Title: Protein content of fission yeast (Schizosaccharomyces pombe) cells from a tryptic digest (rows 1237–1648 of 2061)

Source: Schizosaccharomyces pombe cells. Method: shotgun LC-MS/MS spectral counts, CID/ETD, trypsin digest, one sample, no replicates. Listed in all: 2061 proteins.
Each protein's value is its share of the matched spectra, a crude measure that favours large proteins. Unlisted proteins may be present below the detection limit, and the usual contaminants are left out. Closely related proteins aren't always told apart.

prp1 (Pre-mRNA-splicing factor prp1): 130 ppm; SPCC1672.03c (Probable guanine deaminase): 130 ppm; sle1 (Eisosome protein sle1): 130 ppm; xdj1 (DnaJ protein homolog xdj1): 130 ppm; ssd2 (Succinate-semialdehyde dehydrogenase [NADP(+)] 2): 130 ppm; pla1 (Poly(A) polymerase pla1): 130 ppm; trm9 (tRNA (carboxymethyluridine(34)-5-O)-methyltransferase): 130 ppm; atp15 (Putative ATP synthase subunit epsilon, mitochondrial): 130 ppm; cdc42 (Cell division control protein 42 homolog): 130 ppm; arc3 (Actin-related protein 2/3 complex subunit 3): 130 ppm.
ubc15 (Ubiquitin-conjugating enzyme E2 15): 130 ppm; SPAC2G11.14 (Putative transcription initiation factor TFIID 111 kDa subunit): 130 ppm; prw1 (RbAp48-related WD40 repeat-containing protein prw1): 130 ppm; SPBC31F10.16 (Uncharacterized protein C31F10.16): 130 ppm; tam11 (Uncharacterized protein tam11): 130 ppm; hrp1 (Chromodomain helicase hrp1): 130 ppm; agl1 (Alpha-glucosidase): 130 ppm; hal4 (Serine/threonine-protein kinase hal4): 120 ppm; bdc1 (Bromodomain-containing protein 1): 120 ppm; tcd1 (tRNA threonylcarbamoyladenosine dehydratase): 120 ppm.
SPCC825.05c (PWI domain-containing protein C825.05c): 120 ppm; SPBC216.04c (Uncharacterized protein C216.04c): 120 ppm; mas2 (Probable mitochondrial-processing peptidase subunit alpha): 120 ppm; dga1 (Diacylglycerol O-acyltransferase 1): 120 ppm; asp1 (Inositol hexakisphosphate and diphosphoinositol-pentakisphosphate kinase): 120 ppm; uso1 (Intracellular protein transport protein uso1): 120 ppm; taf11 (Transcription initiation factor TFIID subunit 11): 120 ppm; spt4 (Transcription elongation factor spt4): 120 ppm; SPAP11E10.01 (Uncharacterized protein P11E10.01): 120 ppm; SPBC1711.16 (Uncharacterized WD repeat-containing protein C17D11.16): 120 ppm.
trs31 (Transport protein particle subunit trs31): 120 ppm; alp7 (Microtubule protein alp7): 120 ppm; mug31 (Meiotically up-regulated gene 31 protein): 120 ppm; usp106 (U1 snRNP-associated protein usp106): 120 ppm; SPAC806.04c (Damage-control phosphatase SPAC806.04c): 120 ppm; apl4 (AP-1 complex subunit gamma-1): 120 ppm; SPAC22F8.05 (Putative alpha,alpha-trehalose-phosphate synthase [UDP-forming] 100 kDa subunit): 120 ppm; SPBC1778.03c (NAD-capped RNA hydrolase): 120 ppm; tup11 (Transcriptional repressor tup11): 120 ppm; mad1 (Spindle assembly checkpoint component mad1): 120 ppm.
SPBP23A10.11c (Probable circularly permuted 1,3-beta-glucanase P23A10.11c YJL171C): 120 ppm; rsm7 (Small ribosomal subunit protein uS7m): 120 ppm; cns1 (Hsp70/Hsp90 co-chaperone cns1): 120 ppm; tif452 (Eukaryotic translation initiation factor 4E-2): 120 ppm; atp3 (ATP synthase subunit gamma, mitochondrial): 120 ppm; hht1 (Histone H3.1/H3.2): 120 ppm; bem46 (Protein bem46): 120 ppm; SPBC1539.07c (Probable S-(hydroxymethyl)glutathione dehydrogenase 1): 120 ppm; cwf2 (Pre-mRNA-splicing factor cwf2): 120 ppm; sec63 (Translocation protein sec63): 120 ppm.
nop2 (25S rRNA (cytosine-C(5))-methyltransferase nop2): 120 ppm; SPAC926.08c (Ribosome production factor 2 homolog): 120 ppm; etr1 (Enoyl-[acyl-carrier-protein] reductase, mitochondrial): 120 ppm; ytm1 (Ribosome biogenesis protein ytm1): 120 ppm; hem12 (Uroporphyrinogen decarboxylase): 120 ppm; cwf18 (Pre-mRNA-splicing factor cwf18): 120 ppm; prp45 (Pre-mRNA-processing protein 45): 120 ppm; SPAC13G6.09 (Uncharacterized protein C13G6.09): 120 ppm; rad2 (Flap endonuclease 1): 120 ppm; ura7 (CTP synthase): 120 ppm.
mdm28 (LETM1 domain-containing protein mdm28, mitochondrial): 120 ppm; SPAC23C11.06c (Uncharacterized protein C23C11.06c): 120 ppm; SPAC17H9.12c (Uncharacterized FAD-binding protein C17H9.12c): 120 ppm; rpn1301 (Proteasomal ubiquitin receptor ADRM1 homolog rpn1301): 120 ppm; nrf1 (Vacuolar transporter chaperone complex subunit 1): 120 ppm; emp24 (Endosomal protein P24B): 120 ppm; sdc1 (Set1 complex component sdc1): 120 ppm; lsm4 (LSM complex subunit lsm4): 120 ppm; mug182 (NAD(P)H-hydrate epimerase): 120 ppm; rpl1802 (Large ribosomal subunit protein eL18B): 120 ppm.
nup82 (Nucleoporin nup82): 120 ppm; gtp1 (GTP-binding protein 1): 120 ppm; SPAC607.06c (Putative zinc metalloproteinase C607.06c): 120 ppm; ppa2 (Major serine/threonine-protein phosphatase PP2A-2 catalytic subunit): 120 ppm; SPBC106.03 (UPF0744 protein C106.03): 120 ppm; ppe1 (Protein phosphatase methylesterase 1): 120 ppm; cwf15 (Pre-mRNA-splicing factor cwf15): 120 ppm; cki1 (Casein kinase I homolog 1): 120 ppm; mcm3 (DNA replication licensing factor mcm3): 120 ppm; hub1 (Ubiquitin-like modifier hub1): 120 ppm.
adn2 (Adhesion defective protein 2): 120 ppm; ubp3 (Probable ubiquitin carboxyl-terminal hydrolase 3): 120 ppm; pup1 (Probable proteasome subunit beta type-2): 120 ppm; SPCC613.03 (Uncharacterized calcium-binding protein C613.03): 120 ppm; arx1 (Probable metalloprotease arx1): 120 ppm; ssr1 (SWI/SNF and RSC complexes subunit ssr1): 120 ppm; rpl102 (Large ribosomal subunit protein uL1A): 120 ppm; atx1 (Metal homeostasis factor atx1): 120 ppm; erb1 (Ribosome biogenesis protein erb1): 120 ppm; mcm7 (DNA replication licensing factor mcm7): 120 ppm.
SPCC1620.06c (Ribose-phosphate pyrophosphokinase 2): 120 ppm; cys2 (Serine O-succinyltransferase): 120 ppm; pi038 (Deoxyribonuclease Tat-D): 100 ppm; SPAC1705.02 (SERF-like protein C1705.02): 100 ppm; psu1 (Probable secreted beta-glucosidase PSU1): 100 ppm; spd2 (S-phase delaying protein 2): 100 ppm; ubc11 (Ubiquitin-conjugating enzyme E2-20 kDa): 100 ppm; rps29 (Small ribosomal subunit protein uS14): 100 ppm; qcr9 (Cytochrome b-c1 complex subunit 9): 100 ppm; lsm8 (LSM2-LSM8 complex subunit lsm8): 100 ppm.
snu13 (13 kDa ribonucleoprotein-associated protein): 100 ppm; fmn1 (Riboflavin kinase): 100 ppm; rpl2402/rpl2401 (Large ribosomal subunit protein eL24B): 100 ppm; SPBC660.06 (WW domain-containing protein C660.06): 100 ppm; arc4 (Actin-related protein 2/3 complex subunit 4): 100 ppm; rps2601 (Small ribosomal subunit protein eS26A): 100 ppm; SPBC2A9.07c (PARP-type zinc finger-containing protein C2A9.07c): 100 ppm; SPAC1486.06 (Probable nicotinate phosphoribosyltransferase): 100 ppm; fmp46 (Putative redox protein fmp46, mitochondrial): 100 ppm; SPAC664.13 (Uncharacterized protein C664.13): 100 ppm.
gcd10 (tRNA (adenine(58)-N(1))-methyltransferase non-catalytic subunit trm6): 100 ppm; svf1 (Ceramide-binding protein svf1): 100 ppm; arp42 (SWI/SNF and RSC complexes subunit arp42): 100 ppm; SPCC126.11c (Uncharacterized RNA-binding protein C126.11c): 100 ppm; mog1 (Nuclear import protein mog1): 100 ppm; cwf12 (Pre-mRNA-splicing factor cwf12): 100 ppm; SPAC4D7.02c (Phosphatidylglycerol phospholipase C): 100 ppm; rmt3 (Ribosomal protein arginine N-methyltransferase rmt3): 100 ppm; SPBP23A10.17 (Uncharacterized protein P23A10.17): 100 ppm; iec1 (INO80 complex subunit 1): 100 ppm.
qcr10 (Cytochrome b-c1 complex subunit 10): 100 ppm; mug138 (Putative zinc protease mug138): 100 ppm; prp2 (Splicing factor U2AF 59 kDa subunit): 100 ppm; rmt2 (Protein arginine N-methyltransferase 2): 100 ppm; scs7 (Ceramide very long chain fatty acid hydroxylase scs7): 100 ppm; sed5 (Integral membrane protein sed5): 100 ppm; pi048 (Uncharacterized alpha-1,2-galactosyltransferase C8D2.17): 100 ppm; SPBC26H8.16 (Succinate dehydrogenase assembly factor 4, mitochondrial): 100 ppm; rsc58 (Chromatin structure-remodeling complex subunit rsc58): 100 ppm; kap114 (Importin subunit beta-5): 100 ppm.
SPAP8A3.06 (Splicing factor U2AF 23 kDa subunit): 100 ppm; did4 (ESCRT-III complex subunit did4): 100 ppm; hus5 (SUMO-conjugating enzyme ubc9): 100 ppm; hhp1 (Casein kinase I homolog hhp1): 100 ppm; tfg1 (Transcription initiation factor IIF subunit alpha): 100 ppm; SPCC1183.03c (Frataxin homolog, mitochondrial): 100 ppm; srp68 (Signal recognition particle subunit srp68): 100 ppm; SPBC14C8.04 (Probable acetolactate synthase small subunit): 100 ppm; qtr2 (Queuine tRNA-ribosyltransferase accessory subunit 2): 100 ppm; prr1 (Transcription factor prr1): 100 ppm.
SPAC23A1.14c (Uncharacterized trans-sulfuration enzyme C23A1.14c): 100 ppm; SPBC354.04 (Uncharacterized protein C354.04): 100 ppm; rga6 (Probable Rho-GTPase-activating protein 6): 100 ppm; trp4 (Anthranilate phosphoribosyltransferase): 100 ppm; SPBC23E6.01c (Uncharacterized RNA-binding protein C23E6.01c): 100 ppm; SPBC15D4.09c (Probable cystathionine gamma-synthase): 100 ppm; SPBC1773.03c (Uncharacterized aminotransferase C1771.03c): 100 ppm; adh4 (Alcohol dehydrogenase 4): 100 ppm; pan6 (Pantoate--beta-alanine ligase): 100 ppm; SPCC4B3.03c (Uncharacterized protein C4B3.03c): 100 ppm.
npl4 (Nuclear protein localization protein 4): 100 ppm; SPBC1711.12 (Dipeptidyl-peptidase 5): 100 ppm; ght8 (Probable high-affinity hexose transporter ght8, mitochondrial): 100 ppm; ost3 (Dolichyl-diphosphooligosaccharide--protein glycosyltransferase subunit 3): 100 ppm; aes1 (Antisense-enhancing sequence 1): 100 ppm; SPAC1F5.03c (Putative oxidoreductase C1F5.03c): 100 ppm; tpr1 (Tetratricopeptide repeat protein 1): 100 ppm; SPAPB17E12.14c (Probable 6-phosphofructo-2-kinase PB17E12.14c): 100 ppm; par1 (Serine/threonine-protein phosphatase 2A 56 kDa regulatory subunit delta 1 isoform): 100 ppm; SPBC9B6.11c (Probable RNA exonuclease C9B6.11c): 100 ppm.
elp1 (Elongator complex protein 1): 100 ppm; SPBC21D10.11c (Probable cysteine desulfurase, mitochondrial): 100 ppm; bfr1 (Brefeldin A resistance protein): 100 ppm; mac1 (Membrane-anchored protein 1): 100 ppm; gls2 (Glucosidase 2 subunit alpha): 100 ppm; atp12 (Protein atp12, mitochondrial): 100 ppm; och1 (Initiation-specific alpha-1,6-mannosyltransferase): 100 ppm; sap145 (Pre-mRNA-splicing factor sap145): 100 ppm; nhm1 (m7GpppX diphosphatase): 100 ppm; alo1 (D-arabinono-1,4-lactone oxidase): 100 ppm.
uvi31 (UV-induced protein uvi31): 100 ppm; met7 (Probable folylpolyglutamate synthase): 90 ppm; mal1 (Alpha-glucosidase): 90 ppm; ngg1 (SAGA complex subunit Ngg1): 90 ppm; abc4 (ATP-binding cassette transporter abc4): 90 ppm; vid27 (Vacuolar import and degradation protein 27): 90 ppm; SPAC24B11.05 (Uncharacterized protein C24B11.05): 90 ppm; erg2 (C-8 sterol isomerase erg2): 90 ppm; snu66 (U4/U6.U5 tri-snRNP-associated protein snu66): 90 ppm; esf1 (Pre-rRNA-processing protein esf1): 90 ppm.
alf1 (ATPase-like fidgetin): 90 ppm; nat10 (RNA cytidine acetyltransferase): 90 ppm; swc5 (SWR1-complex protein 5): 90 ppm; prp10 (U2 snRNP component prp10): 90 ppm; SPAC6G9.14 (Pumilio domain-containing protein C6G9.14): 90 ppm; SPAC644.09 (Pyridoxal phosphate homeostasis protein): 90 ppm; dpm1 (Dolichol-phosphate mannosyltransferase): 90 ppm; oaa1 (Oxaloacetate tautomerase oaa1, mitochondrial): 90 ppm; plg7 (Putative phospholipase A2): 90 ppm; ggt1 (Glutathione hydrolase proenzyme 1): 90 ppm.
tif222 (Translation initiation factor eIF2B subunit beta): 90 ppm; yop1 (Protein yop1): 90 ppm; ade5 (Phosphoribosylglycinamide formyltransferase): 90 ppm; tif6 (Eukaryotic translation initiation factor 6): 90 ppm; psh3 (Secretory component protein psh3): 90 ppm; SPAC19A8.11c (Uncharacterized protein C19A8.11c): 90 ppm; sdo1 (Ribosome maturation protein sdo1): 90 ppm; vps74 (Vacuolar protein sorting-associated protein 74): 90 ppm; mgm101 (Mitochondrial genome maintenance protein mgm101): 90 ppm; tif224 (Translation initiation factor eIF2B subunit delta): 90 ppm.
csx1 (RNA-binding post-transcriptional regulator csx1): 90 ppm; ptc2 (Protein phosphatase 2C homolog 2): 90 ppm; cft1 (Protein cft1): 90 ppm; mrp49 (Large ribosomal subunit protein mL61): 90 ppm; vps24 (Vacuolar protein sorting-associated protein 24): 90 ppm; SPBC16E9.15 (Uncharacterized protein C16E9.15): 90 ppm; smf1 (Small nuclear ribonucleoprotein F): 90 ppm; SPBC119.18 (Uncharacterized protein C119.18): 90 ppm; SPAP32A8.03c (Uncharacterized RING finger protein P32A8.03c): 90 ppm; SPBC27.01c (PGA2-homolog C27.01c): 90 ppm.
lsm6 (LSM complex subunit lsm6): 90 ppm; gcn1 (eIF-2-alpha kinase activator gcn1): 90 ppm; mto1 (Gamma tubulin complex adapter mto1): 90 ppm; nog2 (Nucleolar GTP-binding protein 2): 90 ppm; pht1 (Histone H2A.Z): 90 ppm; rpl35a (Large ribosomal subunit protein eL33B): 90 ppm; rps2602 (Small ribosomal subunit protein eS26B): 90 ppm; pi028 (Uncharacterized protein P22H7.03): 90 ppm; rpb10 (DNA-directed RNA polymerases I, II, and III subunit RPABC5): 90 ppm; ubl1 (Ubiquitin-like protein 1): 90 ppm.
sbh1 (Protein transport protein sec61 subunit beta): 90 ppm; zrt1 (Zinc-regulated transporter 1): 90 ppm; sxa1 (Aspartic proteinase sxa1): 90 ppm; itr2 (Myo-inositol transporter 2): 90 ppm; efg1 (rRNA-processing protein efg1): 90 ppm; saf5 (Splicing factor saf5): 90 ppm; mug70 (Meiotically up-regulated gene 70 protein): 90 ppm; spf30 (Splicing factor spf30): 90 ppm; ssp2 (SNF1-like protein kinase ssp2): 90 ppm; SPAC11E3.14 (Uncharacterized protein C11E3.14): 90 ppm.
sgo2 (Shugoshin-2): 90 ppm; sap114 (Pre-mRNA-splicing factor sap114): 90 ppm; mpp6 (M-phase phosphoprotein 6 homolog): 90 ppm; SPAC2F3.05c (Uncharacterized oxidoreductase C2F3.05c): 90 ppm; SPAC3G9.11c (Putative pyruvate decarboxylase C3G9.11c): 90 ppm; pi053 (Probable transcriptional regulatory protein C8D2.12c): 90 ppm; pmr1 (Calcium-transporting ATPase 1): 90 ppm; pol5 (rDNA transcriptional regulator pol5): 90 ppm; ubp2 (Probable ubiquitin carboxyl-terminal hydrolase 2): 90 ppm; utp10 (U3 small nucleolar RNA-associated protein 10): 90 ppm.
spn4 (Septin homolog spn4): 90 ppm; SPAC5H10.05c (Uncharacterized protein C5H10.05c): 90 ppm; dis1 (Phosphoprotein p93): 90 ppm; fep1 (Iron-sensing transcriptional repressor): 90 ppm; gaf1 (Transcription factor gaf1): 90 ppm; mug157 (Meiotically up-regulated gene 157 protein): 90 ppm; ppb1 (Serine/threonine-protein phosphatase 2B catalytic subunit): 90 ppm; SPBC18A7.01 (Uncharacterized peptidase C18A7.01): 90 ppm; cnb1 (Calcineurin subunit B): 77 ppm; oac1 (Mitochondrial oxaloacetate transport protein): 77 ppm.
pcp1 (Spindle pole body protein pcp1): 77 ppm; ria1 (Ribosome assembly protein 1): 77 ppm; SPAC32A11.02c (Putative cell signaling protein): 77 ppm; SPAC1296.01c (Phosphoacetylglucosamine mutase 2): 77 ppm; rfc4 (Replication factor C subunit 4): 77 ppm; SPCC306.02c (PRA1-like protein): 77 ppm; SPCC970.08 (Uncharacterized inositol polyphosphate kinase C970.08): 77 ppm; pi071 (Uncharacterized protein C27B12.07): 77 ppm; SPCC63.13 (Uncharacterized J domain-containing protein C63.13): 77 ppm; SPBC2A9.04c (Uncharacterized RING finger protein C2A9.04c): 77 ppm.
rpl3002 (Large ribosomal subunit protein eL30B): 77 ppm; rrp15 (Ribosomal RNA-processing protein 15): 77 ppm; vps16 (Probable vacuolar protein sorting-associated protein 16 homolog): 77 ppm; ssr4 (SWI/SNF and RSC complexes subunit ssr4): 77 ppm; SPBP4H10.18c (Uncharacterized protein P4H10.18c): 77 ppm; ptr2 (Probable peptide transporter ptr2): 77 ppm; SPBC800.12c (Uncharacterized ubiquitin-like protein C800.12c): 77 ppm; SPAC589.09 (CRAL-TRIO domain-containing protein C589.09, mitochondrial): 77 ppm; SPAC4G9.04c (Uncharacterized protein C4G9.04c): 77 ppm; SPAC22G7.10 (Pre-mRNA polyadenylation factor fip1): 77 ppm.
atp20 (ATP synthase subunit g, mitochondrial): 77 ppm; SPAC31A2.04c (Probable proteasome subunit beta type-4): 77 ppm; pcd1 (Putative cytidine deaminase): 77 ppm; dpb4 (DNA polymerase epsilon subunit D): 77 ppm; mug143 (Meiotically up-regulated gene 143 protein): 77 ppm; SPBP8B7.26 (Uncharacterized protein P8B7.26): 77 ppm; SPCC553.06 (Uncharacterized protein C553.06): 77 ppm; mrpl23 (Large ribosomal subunit protein uL13m): 77 ppm; syf2 (Pre-mRNA-splicing factor syf2): 77 ppm; pi003 (WW domain-containing protein C11B10.08): 77 ppm.
ssd1 (Succinate-semialdehyde dehydrogenase [NADP(+)] 1): 77 ppm; SPAC977.09c (Putative lysophospholipase C977.09c\C1348.10c): 77 ppm; erg32 (Delta(7)-sterol 5(6)-desaturase erg32): 77 ppm; rps1502 (Small ribosomal subunit protein uS19B): 77 ppm; cox9 (Cytochrome c oxidase subunit 9, mitochondrial): 77 ppm; SPCC1672.07 (U3 small nucleolar RNA-associated protein 21 homolog): 77 ppm; SPCC777.12c (Uncharacterized protein C777.12c): 77 ppm; atf1 (Transcription factor atf1): 77 ppm; SPBC12C2.11 (Probable glutamine--fructose-6-phosphate aminotransferase [isomerizing]): 77 ppm; sec67 (ER protein translocation subcomplex subunit sec67): 77 ppm.
SPAC3C7.13c (Probable glucose-6-phosphate 1-dehydrogenase C7.13c): 77 ppm; cwf21 (Pre-mRNA-splicing factor cwf21): 77 ppm; SPAC6B12.04c (Uncharacterized aminotransferase C6B12.04c): 77 ppm; cyk3 (cytokinesis protein 3): 77 ppm; gut2 (Glycerol-3-phosphate dehydrogenase, mitochondrial): 77 ppm; SPAC4F10.19c (Uncharacterized zinc-finger protein C4F10.19c): 77 ppm; tyr1 (Probable prephenate dehydrogenase [NADP(+)]): 77 ppm; vps35 (Vacuolar protein sorting-associated protein 35): 77 ppm; cwf10 (Pre-mRNA-splicing factor cwf10): 77 ppm; png2 (Chromatin modification-related protein png2): 77 ppm.
enp2 (Ribosome biogenesis protein enp2 homolog): 77 ppm; mrpl17 (Large ribosomal subunit protein mL46): 77 ppm; wis1 (Protein kinase wis1): 77 ppm; skb1 (Protein arginine N-methyltransferase skb1): 77 ppm; SPAC3H1.02c (Uncharacterized protein C3H1.02c): 77 ppm; SPAC11D3.01c (UPF0654 protein C11D3.01c): 77 ppm; SPAC3F10.08c (Uncharacterized protein C3F10.08c): 77 ppm; SPAC17C9.14 (Uncharacterized protein C17C9.14): 77 ppm; SPBC19G7.18c (Uncharacterized protein C19G7.18c): 77 ppm; cnd2 (Condensin complex subunit 2): 77 ppm.
SPAC22F3.15 (Uncharacterized protein C22F3.15): 77 ppm; SPAC23A1.16c (Putative RNA polymerase II subunit B1 CTD phosphatase rtr1): 77 ppm; tim21 (Mitochondrial import inner membrane translocase subunit tim21): 77 ppm; SPAC732.02c (Probable fructose-2,6-bisphosphatase C732.02c): 77 ppm; tsn1 (Translin-1): 77 ppm; ufd2 (Ubiquitin conjugation factor E4): 77 ppm; gal1 (Galactokinase): 77 ppm; gyp51 (GTPase activating protein Gyp51): 77 ppm; rrp6 (Exosome complex exonuclease rrp6): 77 ppm; SPAC18B11.06 (Uncharacterized protein C18B11.06): 77 ppm.
SPAC57A7.07c (Uncharacterized protein C57A7.07c): 77 ppm; sec61 (Protein transport protein sec61 subunit alpha): 77 ppm; rpb3 (DNA-directed RNA polymerase II subunit RPB3): 77 ppm; vms1 (tRNA endonuclease vms1): 77 ppm; vts1 (Vacuolar protein sorting-associated protein vts1): 77 ppm; spf31 (J domain-containing protein spf31): 77 ppm; esf2 (Pre-rRNA-processing protein esf2): 77 ppm; SPBC13G1.09 (Uncharacterized protein C13G1.09): 77 ppm; cyp7 (Peptidylprolyl isomerase cyp7): 77 ppm; mrpl35 (Large ribosomal subunit protein mL38): 77 ppm.
mtr4 (ATP-dependent RNA helicase mtr4): 77 ppm; prp19 (Pre-mRNA-processing factor 19): 77 ppm; alp13 (Chromatin modification-related protein eaf3): 77 ppm; ogm1 (Dolichyl-phosphate-mannose--protein mannosyltransferase 1): 77 ppm; SPAC14C4.04 (Uncharacterized protein C14C4.04): 77 ppm; utp5 (U3 small nucleolar RNA-associated protein 5): 77 ppm; SPAC644.16 (Uncharacterized RNA-binding protein C644.16): 77 ppm; sec22 (Protein transport protein sec22): 77 ppm; csx2 (Protein csx2): 77 ppm; SPBC1A4.09c (Uncharacterized protein C1A4.11c): 77 ppm.
sdh3 (Succinate dehydrogenase cytochrome B subunit, mitochondrial): 77 ppm; atp17 (ATP synthase subunit f, mitochondrial): 77 ppm; cox2 (Cytochrome c oxidase subunit 2): 77 ppm; ats1 (N-acetyltransferase ats1): 77 ppm; rrp16 (Ribosome biogenesis protein NOP53): 77 ppm; cdc73 (Cell division control protein 73): 77 ppm; SPBC21H7.06c (Protein OPI10 homolog): 77 ppm; SPAC144.16 (MIP18 family protein C144.16): 77 ppm; SPAC9.07c (Uncharacterized GTP-binding protein C9.07c): 77 ppm; cwf20 (Pre-mRNA-splicing factor cwf20): 77 ppm.
bfr2 (Protein bfr2): 77 ppm; SPAC644.13c (Protein YIP4): 77 ppm; pst3 (Paired amphipathic helix protein pst3): 64 ppm; rqc1 (Ribosome quality control complex subunit 1): 64 ppm; cki3 (Casein kinase I homolog 3): 64 ppm; rpl1701 (Large ribosomal subunit protein uL22A): 64 ppm; rps1902 (Small ribosomal subunit protein eS19B): 64 ppm; taf7 (Transcription initiation factor TFIID subunit 7): 64 ppm; med4 (Mediator of RNA polymerase II transcription subunit 4): 64 ppm; mug57 (FAS1 domain-containing protein mug57): 64 ppm.
msh2 (DNA mismatch repair protein msh2): 64 ppm; SPAC8C9.11 (Uncharacterized bolA-like protein C8C9.11): 64 ppm; SPAC4F10.17 (Uncharacterized protein C4F10.17): 64 ppm; ema19/mud1 (Efficient mitochondria targeting-associated protein 19): 64 ppm; dlp1 (Decaprenyl-diphosphate synthase subunit 2): 64 ppm; SPBC365.04c (Uncharacterized RNA-binding protein C365.04c): 64 ppm; mak16 (Protein mak16): 64 ppm; cwf7 (Pre-mRNA-splicing factor cwf7): 64 ppm; stt4 (Phosphatidylinositol 4-kinase stt4): 64 ppm; dea2 (Adenine deaminase): 64 ppm.
SPAC6G9.01c (Uncharacterized protein C6G9.01c): 64 ppm; SPAC1751.04 (Uncharacterized protein C1751.04): 64 ppm; nup107 (Nucleoporin nup107): 64 ppm; his5 (Imidazoleglycerol-phosphate dehydratase): 64 ppm; lsm5 (LSM complex subunit lsm5): 64 ppm; pck1 (Protein kinase C-like 1): 64 ppm; iec3 (INO80 complex subunit 3): 64 ppm; SPCC1442.05c (Uncharacterized protein C1442.05c): 64 ppm; apq12 (Nuclear membrane organization protein apq12): 64 ppm; SPBC17D11.08 (Uncharacterized WD repeat-containing protein C17D11.08): 64 ppm.
SPCC965.14c (Probable cytosine deaminase): 64 ppm; SPCC550.01c (Coiled-coil-helix-coiled-coil-helix domain-containing protein C550.01c): 64 ppm; SPBC2G2.13c (Deoxycytidylate deaminase): 64 ppm; tom7 (Mitochondrial import receptor subunit tom7): 64 ppm; ero12 (ERO1-like protein 2): 64 ppm; dao1 (D-amino-acid oxidase): 64 ppm; otu2 (Ubiquitin thioesterase otu2): 64 ppm; rps30a (40S ribosomal protein S30): 64 ppm; utp17 (U3 small nucleolar RNA-associated protein 17): 64 ppm; atg15 (Putative lipase atg15): 64 ppm.
dap1 (Cytochrome P450 regulator dap1): 64 ppm; SPAC29A4.06c (Nuclear speckle splicing regulatory protein 1 homolog): 64 ppm; set2 (Histone-lysine N-methyltransferase, H3 lysine-36 specific): 64 ppm; sap49 (Spliceosome-associated protein 49): 64 ppm; spp1 (DNA primase small subunit): 64 ppm; eaf6 (Chromatin modification-related protein eaf6): 64 ppm; isn1 (IMP-specific 5'-nucleotidase 1): 64 ppm; srp101 (Signal recognition particle receptor subunit alpha homolog): 64 ppm; mpc1 (Probable mitochondrial pyruvate carrier 1): 64 ppm; isa2 (Iron-sulfur assembly protein 2): 64 ppm.
nop14 (Probable nucleolar complex protein 14): 64 ppm; prp17 (Pre-mRNA-processing factor 17): 64 ppm; did2 (Vacuolar protein-sorting-associated protein 46): 64 ppm; snx41 (Sorting nexin-41): 64 ppm; duo1 (DASH complex subunit duo1): 64 ppm; SPBC4F6.14 (Uncharacterized RNA-binding protein C4F6.14): 64 ppm; SPCC1682.09c (Uncharacterized mitochondrial carrier C1682.09c): 64 ppm; brl2 (E3 ubiquitin-protein ligase brl2): 64 ppm; sip5 (Protein sip5): 64 ppm; SPCC1827.05c (Uncharacterized RNA-binding protein C1827.05c): 64 ppm.
SPAC1071.09c (Uncharacterized J domain-containing protein SPAC1071.09c): 64 ppm; SPBC1683.01 (Putative inorganic phosphate transporter C1683.01): 64 ppm.